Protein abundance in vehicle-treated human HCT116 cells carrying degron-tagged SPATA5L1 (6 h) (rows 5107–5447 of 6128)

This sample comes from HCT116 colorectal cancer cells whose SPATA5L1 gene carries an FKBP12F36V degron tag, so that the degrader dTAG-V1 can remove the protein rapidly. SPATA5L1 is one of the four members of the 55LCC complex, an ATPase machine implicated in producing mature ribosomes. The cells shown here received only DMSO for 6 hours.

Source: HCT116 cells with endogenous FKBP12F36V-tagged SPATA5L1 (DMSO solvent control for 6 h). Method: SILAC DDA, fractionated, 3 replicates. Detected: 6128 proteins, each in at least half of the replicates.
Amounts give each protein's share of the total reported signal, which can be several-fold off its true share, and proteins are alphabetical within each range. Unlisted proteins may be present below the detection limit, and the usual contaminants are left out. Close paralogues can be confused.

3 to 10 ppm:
gene name,protein
AAGAB,Alpha- and gamma-adaptin-binding protein p34
AAK1,AP2-associated protein kinase 1
ABCB6,ATP-binding cassette sub-family B member 6
ABCB8,Mitochondrial potassium channel ATP-binding subunit
ABCD1,ATP-binding cassette sub-family D member 1
ABHD12,Lysophosphatidylserine lipase ABHD12
ABHD16A,Phosphatidylserine lipase ABHD16A
ABHD5,1-acylglycerol-3-phosphate O-acyltransferase ABHD5
ABHD6,Monoacylglycerol lipase ABHD6
ABL1,Tyrosine-protein kinase ABL1
ABL2,Tyrosine-protein kinase ABL2
ADGRE2,Adhesion G protein-coupled receptor E2
AFTPH,Aftiphilin
AGPAT3,1-acyl-sn-glycerol-3-phosphate acyltransferase gamma
AGPAT4,1-acyl-sn-glycerol-3-phosphate acyltransferase delta
ALG9,"Alpha-1,2-mannosyltransferase ALG9"
AMBRA1,Activating molecule in BECN1-regulated autophagy protein 1
AMN1,Protein AMN1 homolog
ANKRD40,Ankyrin repeat domain-containing protein 40
ANTXR1,Anthrax toxin receptor 1
APBB2,Amyloid beta precursor protein binding family B member 2
APOBEC3B,DNA dC->dU-editing enzyme APOBEC-3B
ARAP3,"Arf-GAP with Rho-GAP domain, ANK repeat and PH domain-containing protein 3"
ARG2,"Arginase-2, mitochondrial"
ARHGEF17,Rho guanine nucleotide exchange factor 17
ARL6IP6,ADP-ribosylation factor-like protein 6-interacting protein 6
ARMH3,Armadillo-like helical domain-containing protein 3
ARPIN,Arpin
ATF1,Cyclic AMP-dependent transcription factor ATF-1
ATG101,Autophagy-related protein 101
ATP11A,Phospholipid-transporting ATPase IH
ATP7A,Copper-transporting ATPase 1
AVEN,Cell death regulator Aven
BCAS3,BCAS3 microtubule associated cell migration factor
BCL7C,B-cell CLL/lymphoma 7 protein family member C
BLOC1S4,Biogenesis of lysosome-related organelles complex 1 subunit 4
BLTP2,Bridge-like lipid transfer protein family member 2
BMP2K,BMP-2-inducible protein kinase
BORCS5,BLOC-1-related complex subunit 5
BRMS1,Breast cancer metastasis-suppressor 1
BSDC1,BSD domain-containing protein 1
C18orf32,UPF0729 protein C18orf32
C1orf198,Uncharacterized protein C1orf198
CAMK1,Calcium/calmodulin-dependent protein kinase type 1
CAMK4,Calcium/calmodulin-dependent protein kinase type IV
CAPN5,Calpain-5
CASP2,Caspase-2
CCDC85C,Coiled-coil domain-containing protein 85C
CCDC90B,"Coiled-coil domain-containing protein 90B, mitochondrial"
CCNE1,G1/S-specific cyclin-E1
CD40,Tumor necrosis factor receptor superfamily member 5
CDC20,Cell division cycle protein 20 homolog
CDCA3,Cell division cycle-associated protein 3
CDCA8,Borealin
CDK17,Cyclin-dependent kinase 17
CDK5RAP2,CDK5 regulatory subunit-associated protein 2
CENPU,Centromere protein U
CEP43,Centrosomal protein 43
CETN3,Centrin-3
CHD6,Chromodomain-helicase-DNA-binding protein 6
CHMP2A,Charged multivesicular body protein 2a
CHMP3,Charged multivesicular body protein 3
CHPF,Chondroitin sulfate synthase 2
CIAO2A,Cytosolic iron-sulfur assembly component 2A
CIC,Protein capicua homolog
CLCN3,H(+)/Cl(-) exchange transporter 3
CLN6,Ceroid-lipofuscinosis neuronal protein 6
CLPTM1L,Lipid scramblase CLPTM1L
CNNM4,Metal transporter CNNM4
CNOT4,CCR4-NOT transcription complex subunit 4
CRACR2A,EF-hand calcium-binding domain-containing protein 4B
CRYBG2,Beta/gamma crystallin domain-containing protein 2
CRYL1,Lambda-crystallin homolog
CSNK1G1,Casein kinase I isoform gamma-1
CTDSPL,CTD small phosphatase-like protein
CTSH,Pro-cathepsin H
CTSL,Procathepsin L
DAGLB,Diacylglycerol lipase-beta
DCTN5,Dynactin subunit 5
DHRS1,Dehydrogenase/reductase SDR family member 1
DHRS11,Dehydrogenase/reductase SDR family member 11
DHRS2,"Dehydrogenase/reductase SDR family member 2, mitochondrial"
DLG5,Disks large homolog 5
DLGAP5,Disks large-associated protein 5
DOLPP1,Dolichyldiphosphatase 1
DTNB/DTNA,Dystrobrevin beta
DTX2,Probable E3 ubiquitin-protein ligase DTX2
E2F3,Transcription factor E2F3
ECT2,Protein ECT2
EEF1AKMT2,EEF1A lysine methyltransferase 2
EEF1AKMT4/EEF1AKMT4-ECE2,EEF1A lysine methyltransferase 4
ELOVL1,Very long chain fatty acid elongase 1
EMC3,ER membrane protein complex subunit 3
EMC4,ER membrane protein complex subunit 4
ENO3,Beta-enolase
EPHX2,Bifunctional epoxide hydrolase 2
EPS8,Epidermal growth factor receptor kinase substrate 8
ERCC5,DNA excision repair protein ERCC-5
ERG28,Ergosterol biosynthetic protein 28 homolog
ERLEC1,Endoplasmic reticulum lectin 1
FADS1,Acyl-CoA (8-3)-desaturase
FAM171A2,Protein FAM171A2
FBXO30,F-box only protein 30
FBXO7,F-box only protein 7
FBXW8,F-box/WD repeat-containing protein 8
FDX2,"Ferredoxin-2, mitochondrial"
FHIP1B,FHF complex subunit HOOK-interacting protein 1B
FHL1,Four and a half LIM domains protein 1
FKBP14,Peptidyl-prolyl cis-trans isomerase FKBP14
FKBP7,Peptidyl-prolyl cis-trans isomerase FKBP7
FMNL2,Formin-like protein 2
FNDC3A,Fibronectin type-III domain-containing protein 3A
FNTB,Protein farnesyltransferase subunit beta
FOCAD,Focadhesin
FOSL2,Fos-related antigen 2
FOXJ3,Forkhead box protein J3
FOXO3,Forkhead box protein O3
GABPB1,GA-binding protein subunit beta-1
GALNT3,Polypeptide N-acetylgalactosaminyltransferase 3
GGA2,ADP-ribosylation factor-binding protein GGA2
GLT8D1,Glycosyltransferase 8 domain-containing protein 1
GOLPH3L,Golgi phosphoprotein 3-like
GPR107,Protein GPR107
GPR89B/GPR89A,Golgi pH regulator B
GPRC5C,G-protein coupled receptor family C group 5 member C
GPX4,Phospholipid hydroperoxide glutathione peroxidase GPX4
GSKIP,GSK3B-interacting protein
GUSB,Beta-glucuronidase
HAUS1,HAUS augmin-like complex subunit 1
HAUS2,HAUS augmin-like complex subunit 2
HERC5,E3 ISG15--protein ligase HERC5
HGFAC,Hepatocyte growth factor activator serine protease
HMMR,Hyaluronan mediated motility receptor
HPSE,Heparanase
HSD17B7,3-keto-steroid reductase/17-beta-hydroxysteroid dehydrogenase 7
HUS1,Checkpoint protein HUS1
IFT25,Intraflagellar transport protein 25 homolog
IFT74,Intraflagellar transport protein 74 homolog
IMPA2,Inositol monophosphatase 2
INO80,Chromatin-remodeling ATPase INO80
INO80C,INO80 complex subunit C
INSR,Insulin receptor
IQSEC1,IQ motif and SEC7 domain-containing protein 1
ITPRIP,"Inositol 1,4,5-trisphosphate receptor-interacting protein"
KANSL1L,KAT8 regulatory NSL complex subunit 1-like protein
KDM4A,Lysine-specific demethylase 4A
KDM5A,Lysine-specific demethylase 5A
KIF20A,Kinesin-like protein KIF20A
KRT7,"Keratin, type II cytoskeletal 7"
LAMA5,Laminin subunit alpha-5
LDAF1,Lipid droplet assembly factor 1
LIN9,Protein lin-9 homolog
LONP2,"Lon protease homolog 2, peroxisomal"
LRCH1,Leucine-rich repeat and calponin homology domain-containing protein 1
LRRC41,Leucine-rich repeat-containing protein 41
MAFG,Transcription factor MafG
MAPK9,Mitogen-activated protein kinase 9
MARVELD3,MARVEL domain-containing protein 3
MCFD2,Multiple coagulation factor deficiency protein 2
MCM8,DNA helicase MCM8
MED31,Mediator of RNA polymerase II transcription subunit 31
METTL2B,tRNA N(3)-cytidine methyltransferase METTL2B
MFGE8,Lactadherin
MGMT,Methylated-DNA--protein-cysteine methyltransferase
MICAL1,[F-actin]-monooxygenase MICAL1
MICOS13,MICOS complex subunit MIC13
MID1,E3 ubiquitin-protein ligase Midline-1
MIEF1,Mitochondrial ribosome and complex I assembly factor AltMIEF1
MIF4GD,MIF4G domain-containing protein
MINK1,Misshapen-like kinase 1
MMACHC,Cyanocobalamin reductase / alkylcobalamin dealkylase
MOB2,MOB kinase activator 2
MON1A,Vacuolar fusion protein MON1 homolog A
MPP2,MAGUK p55 subfamily member 2
MRS2,"Magnesium transporter MRS2 homolog, mitochondrial"
MTARC2,Mitochondrial amidoxime reducing component 2
MTERF4,"Transcription termination factor 4, mitochondrial"
MTG1,Mitochondrial ribosome-associated GTPase 1
MTG2,Mitochondrial ribosome-associated GTPase 2
MTR,Methionine synthase
MTRR,Methionine synthase reductase
MUS81,Structure-specific endonuclease subunit MUS81
MYO15A,Unconventional myosin-XV
MYO19,Unconventional myosin-XIX
NAA16,"N-alpha-acetyltransferase 16, NatA auxiliary subunit"
NAGA,Alpha-N-acetylgalactosaminidase
NAGLU,Alpha-N-acetylglucosaminidase
NAT1,Arylamine N-acetyltransferase 1
NCAM1,Neural cell adhesion molecule 1
NCBP2AS2,Protein NCBP2AS2
NDUFAF5,"Arginine-hydroxylase NDUFAF5, mitochondrial"
NECTIN3,Nectin-3
NEK4,Serine/threonine-protein kinase Nek4
NES,Nestin
NFIL3,Nuclear factor interleukin-3-regulated protein
NFKBIB,NF-kappa-B inhibitor beta
NGFR,Tumor necrosis factor receptor superfamily member 16
NMT2,Glycylpeptide N-tetradecanoyltransferase 2
NRDE2,Nuclear exosome regulator NRDE2
NRGN,Neurogranin
NUDT16,U8 snoRNA-decapping enzyme
ORC6,Origin recognition complex subunit 6
OSBPL2,Oxysterol-binding protein-related protein 2
OTUD7B,OTU domain-containing protein 7B
OXR1,Oxidation resistance protein 1
PACS2,Phosphofurin acidic cluster sorting protein 2
PACSIN1,Protein kinase C and casein kinase substrate in neurons protein 1
PAQR7,Membrane progestin receptor alpha
PASK,PAS domain-containing serine/threonine-protein kinase
PCLAF,PCNA-associated factor
PDCL,Phosducin-like protein
PDE5A,"cGMP-specific 3',5'-cyclic phosphodiesterase"
PDK3,"[Pyruvate dehydrogenase (acetyl-transferring)] kinase isozyme 3, mitochondrial"
PHC1,Polyhomeotic-like protein 1
PHKA2,"Phosphorylase b kinase regulatory subunit alpha, liver isoform"
PIAS1,E3 SUMO-protein ligase PIAS1
PIAS2,E3 SUMO-protein ligase PIAS2
PLAUR,Urokinase plasminogen activator surface receptor
PLEKHF2,Pleckstrin homology domain-containing family F member 2
PLEKHH3,Pleckstrin homology domain-containing family H member 3
PLOD2,"Procollagen-lysine,2-oxoglutarate 5-dioxygenase 2"
PMF1,Polyamine-modulated factor 1
PNISR,Arginine/serine-rich protein PNISR
POFUT2,GDP-fucose protein O-fucosyltransferase 2
POGLUT2,Protein O-glucosyltransferase 2
PPM1F,Protein phosphatase 1F
PPP2R5A,Serine/threonine-protein phosphatase 2A 56 kDa regulatory subunit alpha isoform
PPP4R3B,Serine/threonine-protein phosphatase 4 regulatory subunit 3B
PRDM10,PR domain zinc finger protein 10
PRPF18,Pre-mRNA-splicing factor 18
PRR14L,Protein PRR14L
PSEN1,Presenilin-1
PSMB9,Proteasome subunit beta type-9
PTDSS2,Phosphatidylserine synthase 2
PUS3,tRNA pseudouridine(38/39) synthase
QSER1,Glutamine and serine-rich protein 1
R3HCC1,R3H and coiled-coil domain-containing protein 1
RAB25,Ras-related protein Rab-25
RAB2B,Ras-related protein Rab-2B
RABGAP1L,Rab GTPase-activating protein 1-like
RABGEF1,Rab5 GDP/GTP exchange factor
RALGAPA2,Ral GTPase-activating protein subunit alpha-2
RAPH1,Ras-associated and pleckstrin homology domains-containing protein 1
RASA3,Ras GTPase-activating protein 3
RBBP9,Serine hydrolase RBBP9
RBCK1,RanBP-type and C3HC4-type zinc finger-containing protein 1
RBFA,"Putative ribosome-binding factor A, mitochondrial"
RBMS2,"RNA-binding motif, single-stranded-interacting protein 2"
RBMX2,"RNA-binding motif protein, X-linked 2"
RETREG2,Reticulophagy regulator 2
RFT1,Man(5)GlcNAc(2)-PP-dolichol translocation protein RFT1
RHOB,Rho-related GTP-binding protein RhoB
RINL,Ras and Rab interactor-like protein
RNF10,E3 ubiquitin-protein ligase RNF10
RP9,Retinitis pigmentosa 9 protein
RPAIN,RPA-interacting protein
RPAP2,Putative RNA polymerase II subunit B1 CTD phosphatase RPAP2
RRAGA/RRAGB,Ras-related GTP-binding protein A
RSBN1,Lysine-specific demethylase 9
RTN2,Reticulon-2
RWDD4,RWD domain-containing protein 4
RXRB,Retinoic acid receptor RXR-beta
RYR1,Ryanodine receptor 1
SARG,Specifically androgen-regulated gene protein
SAV1,Protein salvador homolog 1
SCAI,Protein SCAI
SEC14L4,SEC14-like protein 4
SEPTIN5,Septin 5
SERAC1,Protein SERAC1
SH3BP4,SH3 domain-binding protein 4
SHKBP1,SH3KBP1-binding protein 1
SIX4,Homeobox protein SIX4
SLC17A5,Sialin
SLC7A2,Cationic amino acid transporter 2
SLCO4A1,Solute carrier organic anion transporter family member 4A1
SMAD3,Mothers against decapentaplegic homolog 3
SMG9,Nonsense-mediated mRNA decay factor SMG9
SNX7,Sorting nexin-7
SPAG5,Sperm-associated antigen 5
SPPL2A,Signal peptide peptidase-like 2A
SPRYD4,SPRY domain-containing protein 4
SSBP3,Single-stranded DNA-binding protein 3
STAT2,Signal transducer and activator of transcription 2
STK11,Serine/threonine-protein kinase STK11
SYK,Tyrosine-protein kinase SYK
SYNE3,Nesprin-3
TAB2,TGF-beta-activated kinase 1 and MAP3K7-binding protein 2
TAF7,Transcription initiation factor TFIID subunit 7
TAMM41,"Phosphatidate cytidylyltransferase, mitochondrial"
TANC2,Protein TANC2
TAOK3,Serine/threonine-protein kinase TAO3
TATDN3,Deoxyribonuclease TATDN3
TAX1BP1,Tax1-binding protein 1
TBC1D22A,TBC1 domain family member 22A
TBP/TBPL2,TATA-box-binding protein
TGOLN2,Trans-Golgi network integral membrane protein 2
TLE5,TLE family member 5
TM7SF2,Delta(14)-sterol reductase TM7SF2
TMEM126A,Transmembrane protein 126A
TMEM132A,Transmembrane protein 132A
TMEM14C,Transmembrane protein 14C
TMEM237,Transmembrane protein 237
TPRKB,EKC/KEOPS complex subunit TPRKB
TRAF3IP1,TRAF3-interacting protein 1
TRAF6,TNF receptor-associated factor 6
TRAPPC6B,Trafficking protein particle complex subunit 6B
TRERF1,Transcriptional-regulating factor 1
TRIB1,Tribbles homolog 1
TRIM11,E3 ubiquitin-protein ligase TRIM11
TRNAU1AP,tRNA selenocysteine 1-associated protein 1
TSC1,Hamartin
UBAC2,Ubiquitin-associated domain-containing protein 2
UEVLD,Ubiquitin-conjugating enzyme E2 variant 3
USP45,Ubiquitin carboxyl-terminal hydrolase 45
USP46,Ubiquitin carboxyl-terminal hydrolase 46
USP6NL,USP6 N-terminal-like protein
VHL,von Hippel-Lindau disease tumor suppressor
VMA22,Vacuolar ATPase assembly protein VMA22
VPS72,Vacuolar protein sorting-associated protein 72 homolog
VSIR,V-type immunoglobulin domain-containing suppressor of T-cell activation
WARS2,"Tryptophan--tRNA ligase, mitochondrial"
WASHC3,WASH complex subunit 3
WDFY3,WD repeat and FYVE domain-containing protein 3
WDR76,WD repeat-containing protein 76
WNK2,Serine/threonine-protein kinase WNK2
XPA,DNA repair protein complementing XP-A cells
XRCC3,DNA repair protein XRCC3
ZBTB11,Zinc finger and BTB domain-containing protein 11
ZBTB40,Zinc finger and BTB domain-containing protein 40
ZFAND5,AN1-type zinc finger protein 5
ZFAND6,AN1-type zinc finger protein 6
ZFYVE19,Abscission/NoCut checkpoint regulator
ZMYM1,Zinc finger MYM-type protein 1
ZNF330,Zinc finger protein 330
ZNF516,Zinc finger protein 516
ZNF579,Zinc finger protein 579
ZNF608,Zinc finger protein 608
ZNF66/ZNF486,Zinc finger protein 66
ZNF740,Zinc finger protein 740
ZNF800,Zinc finger protein 800
ZNHIT3,Zinc finger HIT domain-containing protein 3